Title: Protein abundance in human A431 epidermoid carcinoma cells [1-247 of 7915]

A431 is an epidermoid (squamous) carcinoma line known for amplification and very high expression of the EGF receptor. It was profiled in a panel of cancer lines that differ in expression of the CDP-diacylglycerol synthases CDS1 and CDS2, and is one of the lines that expresses CDS1.

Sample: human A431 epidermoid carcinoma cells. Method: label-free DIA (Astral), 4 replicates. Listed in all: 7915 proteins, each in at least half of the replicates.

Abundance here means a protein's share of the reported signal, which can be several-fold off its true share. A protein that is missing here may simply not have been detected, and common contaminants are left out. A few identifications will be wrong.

rank,gene name,name,abundance (%)
1,EEF1A2/EEF1A1P5/EEF1A1,Elongation factor 1-alpha 2,1.8
2,HSP90AB1,Heat shock protein HSP 90-beta,1.6
3,EEF1A1P5/EEF1A1,Putative elongation factor 1-alpha-like 3,1.4
4,H4C1,Histone H4,1.1
5,ENO1,Alpha-enolase,1.1
6,NPM1,Nucleophosmin,1.1
7,GAPDH,Glyceraldehyde-3-phosphate dehydrogenase,0.91
8,ACTB/ACTG1,"Actin, cytoplasmic 1",0.81
9,UBA52/RPS27A/UBB/…,Ubiquitin-ribosomal protein eL40 fusion protein,0.73
10,KRT8,"Keratin, type II cytoskeletal 8",0.73
11,TUBA1C/TUBA1A,Tubulin alpha-1C chain,0.72
12,KRT18,"Keratin, type I cytoskeletal 18",0.71
13,PRDX1,Peroxiredoxin-1,0.65
14,HSP90AA1,Heat shock protein HSP 90-alpha,0.59
15,H3-7/H3-4/H3-3A/…,Histone H3-7,0.56
16,H1-5,Histone H1.5,0.56
17,ALDOA,Fructose-bisphosphate aldolase A,0.54
18,H1-6/H1-2/H1-3/…,Histone H1t,0.54
19,ACTN1,Alpha-actinin-1,0.53
20,HNRNPA2B1,Heterogeneous nuclear ribonucleoproteins A2/B1,0.48
21,H2AC11/H2AC12/H2AC14/…,Histone H2A type 1,0.47
22,H1-2/H1-3/H1-4,Histone H1.2,0.44
23,HSPA8,Heat shock cognate 71 kDa protein,0.43
24,PFN1,Profilin-1,0.42
25,KRT7,"Keratin, type II cytoskeletal 7",0.42
26,EEF2,Elongation factor 2,0.41
27,HSPE1,"10 kDa heat shock protein, mitochondrial",0.41
28,MIF,Macrophage migration inhibitory factor,0.39
29,HSPA1L/HSPA1A/HSPA1B,Heat shock 70 kDa protein 1-like,0.39
30,TPI1,Triosephosphate isomerase,0.38
31,TUBB,Tubulin beta chain,0.37
32,RPSA/RPSA2,Small ribosomal subunit protein uS2,0.33
33,PPIA,Peptidyl-prolyl cis-trans isomerase A,0.33
34,RPL31,Large ribosomal subunit protein eL31,0.33
35,HSPD1,"60 kDa heat shock protein, mitochondrial",0.3
36,TXN,Thioredoxin,0.3
37,HMGA1,High mobility group protein HMG-I/HMG-Y,0.3
38,PKM,Pyruvate kinase PKM,0.3
39,RPS4X,"Small ribosomal subunit protein eS4, X isoform",0.29
40,HSPA1A/HSPA1B,Heat shock 70 kDa protein 1A,0.28
41,KRT19,"Keratin, type I cytoskeletal 19",0.28
42,ANXA2/ANXA2P2,Annexin A2,0.27
43,RPS25,Small ribosomal subunit protein eS25,0.27
44,LDHA,L-lactate dehydrogenase A chain,0.26
45,RPL13,Large ribosomal subunit protein eL13,0.26
46,EGFR,Epidermal growth factor receptor,0.26
47,RAN,GTP-binding nuclear protein Ran,0.25
48,PPIB,Peptidyl-prolyl cis-trans isomerase B,0.25
49,PGK1,Phosphoglycerate kinase 1,0.25
50,RPS20,Small ribosomal subunit protein uS10,0.25
51,YWHAZ,14-3-3 protein zeta/delta,0.25
52,RPS3A,Small ribosomal subunit protein eS1,0.24
53,PDIA3,Protein disulfide-isomerase A3,0.24
54,HNRNPU,Heterogeneous nuclear ribonucleoprotein U,0.23
55,RPL7A,Large ribosomal subunit protein eL8,0.23
56,HMGB1/HMGB1P1,High mobility group protein B1,0.23
57,RPS19,Small ribosomal subunit protein eS19,0.23
58,RPL7,Large ribosomal subunit protein uL30,0.23
59,EZR,Ezrin,0.23
60,RPL6,Large ribosomal subunit protein eL6,0.22
61,HNRNPA1/HNRNPA1L2,Heterogeneous nuclear ribonucleoprotein A1,0.22
62,RPL21,Large ribosomal subunit protein eL21,0.22
63,RPL19,Large ribosomal subunit protein eL19,0.22
64,LDHB,L-lactate dehydrogenase B chain,0.21
65,RPS9,Small ribosomal subunit protein uS4,0.21
66,TUBA4A,Tubulin alpha-4A chain,0.21
67,NME2/NME2P1,Nucleoside diphosphate kinase B,0.21
68,RPS18,Small ribosomal subunit protein uS13,0.21
69,RPS3,Small ribosomal subunit protein uS3,0.2
70,HSPA5,Endoplasmic reticulum chaperone BiP,0.2
71,HNRNPM,Heterogeneous nuclear ribonucleoprotein M,0.2
72,RPS13,Small ribosomal subunit protein uS15,0.2
73,CCT8,T-complex protein 1 subunit theta,0.2
74,RPL4,Large ribosomal subunit protein uL4,0.2
75,FASN,Fatty acid synthase,0.2
76,ATP5F1A,"ATP synthase F(1) complex subunit alpha, mitochondrial",0.2
77,RPS14,Small ribosomal subunit protein uS11,0.2
78,RPS2,Small ribosomal subunit protein uS5,0.2
79,AHCY,Adenosylhomocysteinase,0.2
80,HNRNPK,Heterogeneous nuclear ribonucleoprotein K,0.19
81,SFN,14-3-3 protein sigma,0.19
82,CTTN,Src substrate cortactin,0.19
83,RPS15A,Small ribosomal subunit protein uS8,0.19
84,PTMA,Prothymosin alpha,0.19
85,CFL1,Cofilin-1,0.19
86,NCL,Nucleolin,0.19
87,EEF1G,Elongation factor 1-gamma,0.19
88,CSE1L,Exportin-2,0.19
89,RPS23,Small ribosomal subunit protein uS12,0.19
90,RPL24,Large ribosomal subunit protein eL24,0.19
91,RPS7,Small ribosomal subunit protein eS7,0.18
92,RPL22,Large ribosomal subunit protein eL22,0.18
93,RPL18,Large ribosomal subunit protein eL18,0.18
94,YWHAB,14-3-3 protein beta/alpha,0.18
95,NAP1L1,Nucleosome assembly protein 1-like 1,0.18
96,P4HB,Protein disulfide-isomerase,0.18
97,CALR,Calreticulin,0.18
98,RPS6,Small ribosomal subunit protein eS6,0.17
99,RPL11,Large ribosomal subunit protein uL5,0.17
100,GSTP1,Glutathione S-transferase P,0.17
101,RPL27,Large ribosomal subunit protein eL27,0.17
102,RPL10A,Large ribosomal subunit protein uL1,0.17
103,RPS27/RPS27L,Small ribosomal subunit protein eS27,0.17
104,HSP90B1,Endoplasmin,0.17
105,RPL23,Large ribosomal subunit protein uL14,0.17
106,ATP5F1B,"ATP synthase F(1) complex subunit beta, mitochondrial",0.16
107,RPS28,Small ribosomal subunit protein eS28,0.16
108,SUMO3/SUMO2/SUMO4,Small ubiquitin-related modifier 3,0.16
109,RPL34,Large ribosomal subunit protein eL34,0.16
110,RPL30,Large ribosomal subunit protein eL30,0.16
111,RPL18A,Large ribosomal subunit protein eL20,0.16
112,H2AC21,Histone H2A type 2-B,0.16
113,ANXA1,Annexin A1,0.16
114,RPLP0/RPLP0P6,Large ribosomal subunit protein uL10,0.16
115,CCT4,T-complex protein 1 subunit delta,0.16
116,RPL5,Large ribosomal subunit protein uL18,0.16
117,RPL23A,Large ribosomal subunit protein uL23,0.15
118,RPLP2,Large ribosomal subunit protein P2,0.15
119,RPS11,Small ribosomal subunit protein uS17,0.15
120,SHMT2,"Serine hydroxymethyltransferase, mitochondrial",0.15
121,RPS8,Small ribosomal subunit protein eS8,0.15
122,RPL17,Large ribosomal subunit protein uL22,0.15
123,RPL8,Large ribosomal subunit protein uL2,0.15
124,TKT,Transketolase,0.15
125,BLVRB,Flavin reductase (NADPH),0.14
126,H2AZ1/H2AZ2,Histone H2A.Z,0.14
127,RPL3,Large ribosomal subunit protein uL3,0.14
128,RPL28,Large ribosomal subunit protein eL28,0.14
129,HNRNPL,Heterogeneous nuclear ribonucleoprotein L,0.14
130,HNRNPA3,Heterogeneous nuclear ribonucleoprotein A3,0.14
131,PLEC,Plectin,0.14
132,PAICS,Bifunctional phosphoribosylaminoimidazole carboxylase/phosphoribosylaminoimidazole succinocarboxamide synthetase,0.14
133,PSMD2,26S proteasome non-ATPase regulatory subunit 2,0.14
134,EEF1D,Elongation factor 1-delta,0.14
135,PRDX6,Peroxiredoxin-6,0.14
136,RANBP1,Ran-specific GTPase-activating protein,0.14
137,CCT2,T-complex protein 1 subunit beta,0.14
138,RPL12,Large ribosomal subunit protein uL11,0.14
139,EIF4A1,Eukaryotic initiation factor 4A-I,0.14
140,MDH2,"Malate dehydrogenase, mitochondrial",0.14
141,CANX,Calnexin,0.14
142,H3-4/H3-3A/H3C1/…,Histone H3.1t,0.13
143,RHOA/RHOC,Transforming protein RhoA,0.13
144,RPL14,Large ribosomal subunit protein eL14,0.13
145,VDAC1,Non-selective voltage-gated ion channel VDAC1,0.13
146,RPL29,Large ribosomal subunit protein eL29,0.13
147,FAU,Ubiquitin-like FUBI-ribosomal protein eS30 fusion protein,0.13
148,RACK1,Small ribosomal subunit protein RACK1,0.13
149,SUB1,Activated RNA polymerase II transcriptional coactivator p15,0.13
150,GPI,Glucose-6-phosphate isomerase,0.13
151,PHGDH,D-3-phosphoglycerate dehydrogenase,0.12
152,SERBP1,SERPINE1 mRNA-binding protein 1,0.12
153,HSPA9,"Stress-70 protein, mitochondrial",0.12
154,MSN,Moesin,0.12
155,PRDX2,Peroxiredoxin-2,0.12
156,CCT6A,T-complex protein 1 subunit zeta,0.12
157,CCT5,T-complex protein 1 subunit epsilon,0.12
158,TPM3,Tropomyosin alpha-3 chain,0.12
159,PHB2,Prohibitin-2,0.12
160,RPS16,Small ribosomal subunit protein uS9,0.12
161,RPN1,Dolichyl-diphosphooligosaccharide--protein glycosyltransferase subunit 1,0.12
162,PSMA5,Proteasome subunit alpha type-5,0.12
163,YWHAQ,14-3-3 protein theta,0.12
164,EIF5A2/EIF5A/EIF5AL1,Eukaryotic translation initiation factor 5A-2,0.12
165,ANXA5,Annexin A5,0.12
166,RAB7A,Ras-related protein Rab-7a,0.12
167,RPL15,Large ribosomal subunit protein eL15,0.11
168,RPL35A,Large ribosomal subunit protein eL33,0.11
169,GDI2,Rab GDP dissociation inhibitor beta,0.11
170,EIF5A/EIF5AL1,Eukaryotic translation initiation factor 5A-1,0.11
171,TUBA8/TUBA1C/TUBA3E/…,Tubulin alpha-8 chain,0.11
172,RPL36AL/RPL36A,Ribosomal protein eL42-like,0.11
173,RPL35,Large ribosomal subunit protein uL29,0.11
174,YWHAE,14-3-3 protein epsilon,0.11
175,CSTB,Cystatin-B,0.11
176,PA2G4,Proliferation-associated protein 2G4,0.11
177,ARF1/ARF3,ADP-ribosylation factor 1,0.11
178,TALDO1,Transaldolase,0.11
179,BSG,Basigin,0.11
180,RPS12,Small ribosomal subunit protein eS12,0.11
181,MDH1,"Malate dehydrogenase, cytoplasmic",0.11
182,RPL26/RPL26L1,Large ribosomal subunit protein uL24,0.1
183,CCT3,T-complex protein 1 subunit gamma,0.1
184,CROCC,Rootletin,0.1
185,PCNA,Proliferating cell nuclear antigen,0.1
186,RPL13A,Large ribosomal subunit protein uL13,0.1
187,SNRPGP15/SNRPG,Putative small nuclear ribonucleoprotein G-like protein 15,0.1
188,SFPQ,"Splicing factor, proline- and glutamine-rich",0.1
189,IQGAP1,Ras GTPase-activating-like protein IQGAP1,0.1
190,HSPA4,Heat shock 70 kDa protein 4,0.1
191,AHSA1,Activator of 90 kDa heat shock protein ATPase homolog 1,0.1
192,RPS17,Small ribosomal subunit protein eS17,0.1
193,FSCN1,Fascin,0.1
194,ATP1A1,Sodium/potassium-transporting ATPase subunit alpha-1,0.1
195,VCP,Transitional endoplasmic reticulum ATPase,0.099
196,LASP1,LIM and SH3 domain protein 1,0.099
197,TAGLN2,Transgelin-2,0.099
198,HNRNPD,Heterogeneous nuclear ribonucleoprotein D0,0.098
199,SNRPD3,Small nuclear ribonucleoprotein Sm D3,0.098
200,SET/SETSIP,Protein SET,0.096
201,DDX5,Probable ATP-dependent RNA helicase DDX5,0.095
202,TUFM,"Elongation factor Tu, mitochondrial",0.095
203,SLC16A1,Monocarboxylate transporter 1,0.094
204,PTBP1,Polypyrimidine tract-binding protein 1,0.094
205,CAV1,Caveolin-1,0.094
206,TPT1,Translationally-controlled tumor protein,0.093
207,ALYREF,THO complex subunit 4,0.092
208,TFG,Protein TFG,0.092
209,LRRC59,Leucine-rich repeat-containing protein 59,0.091
210,RPS29,Small ribosomal subunit protein uS14,0.091
211,FLNA,Filamin-A,0.091
212,RPS21,Small ribosomal subunit protein eS21,0.09
213,PDIA6,Protein disulfide-isomerase A6,0.09
214,SUMO2,Small ubiquitin-related modifier 2,0.088
215,YWHAG,14-3-3 protein gamma,0.088
216,GOT2,"Aspartate aminotransferase, mitochondrial",0.088
217,ARHGDIA,Rho GDP-dissociation inhibitor 1,0.087
218,NACA,"Nascent polypeptide-associated complex subunit alpha, muscle-specific form",0.087
219,DHX9,ATP-dependent RNA helicase A,0.086
220,HMGB2,High mobility group protein B2,0.086
221,RAC1/RAC3/RAC2,Ras-related C3 botulinum toxin substrate 1,0.086
222,CCT7,T-complex protein 1 subunit eta,0.086
223,PRDX3,"Thioredoxin-dependent peroxide reductase, mitochondrial",0.085
224,PSMC1,26S proteasome regulatory subunit 4,0.085
225,COTL1,Coactosin-like protein,0.085
226,PABPC1/PABPC3,Polyadenylate-binding protein 1,0.084
227,HSPB1,Heat shock protein beta-1,0.084
228,CLTC,Clathrin heavy chain 1,0.084
229,RPS5,Small ribosomal subunit protein uS7,0.084
230,TUBB4B,Tubulin beta-4B chain,0.084
231,RPL36,Large ribosomal subunit protein eL36,0.083
232,COMT,Catechol O-methyltransferase,0.082
233,PGAM1,Phosphoglycerate mutase 1,0.082
234,C1QBP,"Complement component 1 Q subcomponent-binding protein, mitochondrial",0.082
235,SLC7A5,Large neutral amino acids transporter small subunit 1,0.082
236,CNN3,Calponin-3,0.082
237,UBA1,Ubiquitin-like modifier-activating enzyme 1,0.081
238,TCP1,T-complex protein 1 subunit alpha,0.081
239,LCP1,Plastin-2,0.081
240,EBP,"3-beta-hydroxysteroid-Delta(8),Delta(7)-isomerase",0.081
241,PEBP1,Phosphatidylethanolamine-binding protein 1,0.081
242,NPC2,NPC intracellular cholesterol transporter 2,0.08
243,RAP1A/RAP1B/RAP1BL,Ras-related protein Rap-1A,0.08
244,NONO,Non-POU domain-containing octamer-binding protein,0.08
245,NOLC1,Nucleolar and coiled-body phosphoprotein 1,0.08
246,KPNB1,Importin subunit beta-1,0.08
247,PPP1CB/PPP1CA/PPP1CC,Serine/threonine-protein phosphatase PP1-beta catalytic subunit,0.079

Keratins KRT8, KRT18, KRT7 and KRT19 rank near the top, marking the epithelial origin of the line. EGFR sits among the fifty most abundant proteins, which fits its well-known amplification in A431.